Title: Eme1 (Structure-specific endonuclease subunit EME1) in Mus musculus

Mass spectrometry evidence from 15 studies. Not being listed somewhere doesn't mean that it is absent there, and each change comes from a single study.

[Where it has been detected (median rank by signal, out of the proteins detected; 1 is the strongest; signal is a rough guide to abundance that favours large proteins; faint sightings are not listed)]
- cytotoxic T cells: rank 3400 of 6800 (3 studies, 2100 to 3700)
- Th17 cells: rank 3800 of 6000 (1 study)
- pluripotent stem cells: rank 4400 of 7000 (1 study)
- T cells: rank 5200 of 7400 (1 study)

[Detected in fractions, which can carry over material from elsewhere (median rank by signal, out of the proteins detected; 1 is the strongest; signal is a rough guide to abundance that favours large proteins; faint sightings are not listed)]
- embryonic stem cells, chromatin: rank 1400 of 7900 (1 study)

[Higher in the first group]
- anti-IgM + IL-4 (40 h) vs naive, in B cells purified from lymph nodes of adult C57BL/6 mice: quantified only in IgM + IL-4 (n=3)
- 48 h of epiblast-like cell induction vs untreated, in mouse embryonic stem cells (E14TG2a) differentiated towards epiblast-like cells: 1.7x (n=4)
- 72 h of epiblast-like cell induction vs untreated, in mouse embryonic stem cells (E14TG2a) differentiated towards epiblast-like cells: 1.7x (n=4)

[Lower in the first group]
- SGC-0946 vs DMSO, in mouse CD8 T cells activated and expanded in culture for 8 days: 1.7x (n=4)
- pathogenic Th2 (TSLP + anti-GITR) vs classical Th2 polarisation, in HDAC1 knockout cells, in in vitro polarised CD4+ T cells from spleen and lymph nodes of mice: 1.4x (n=4)

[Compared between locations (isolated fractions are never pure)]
- nucleus vs whole cell input, in mouse neural stem cells: 1.6x higher (n=4)
- nucleus vs cytosol, in mouse neural stem cells: 1.9x higher (n=4)

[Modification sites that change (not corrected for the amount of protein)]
- S12 phosphorylation (Q8BJW7): 24 h of epiblast-like cell induction vs untreated, in mouse embryonic stem cells (E14TG2a) differentiated towards epiblast-like cells: 4.7x lower (n=4)
- S15 phosphorylation (Q8BJW7): ruxolitinib and EPO vs EPO alone, wild-type JAK2, in mouse Ba/F3 pro-B cells expressing JAK2: 2.4x lower (n=4)
- S15 phosphorylation (Q8BJW7): 4OHT induction of cRAF-ErT2 (2 h) vs non-induced, both with DMSO, in Erk1-knockout, Erk2-null mouse embryonic stem cells expressing analogue-sensitive Erk2 Q103A and inducible cRAF-ErT2: 2.8x higher (n=3)
- S15 phosphorylation (Q8BJW7): 1-NM-PP1 vs DMSO pretreatment, both with 4OHT induction, in Erk1-knockout, Erk2-null mouse embryonic stem cells expressing analogue-sensitive Erk2 Q103A and inducible cRAF-ErT2: 1.7x lower (n=3)
- S7 phosphorylation (Q8BJW7): EPO vs untreated, wild-type JAK2, in mouse Ba/F3 pro-B cells expressing JAK2: 1.6x higher (n=4)
- S7 phosphorylation (Q8BJW7): 4OHT induction of cRAF-ErT2 (2 h) vs non-induced, both with DMSO, in Erk1-knockout, Erk2-null mouse embryonic stem cells expressing analogue-sensitive Erk2 Q103A and inducible cRAF-ErT2: 3x higher (n=3)
- S7 phosphorylation (Q8BJW7): 1-NM-PP1 vs DMSO pretreatment, both with 4OHT induction, in Erk1-knockout, Erk2-null mouse embryonic stem cells expressing analogue-sensitive Erk2 Q103A and inducible cRAF-ErT2: 1.7x lower (n=3)
- S7 and/or S15 phosphorylation (Q8BJW7): Fgfr2 lacking exon 18 overexpression vs GFP, in mouse NMuMG mammary epithelial cells stably expressing the indicated construct: quantified only in GFP control (n=4)
- S84 phosphorylation (Q8BJW7): MEK inhibitor vs DMSO, in mouse Ba/F3 pro-B cells expressing JAK2 V617F: 3.7x higher (n=4)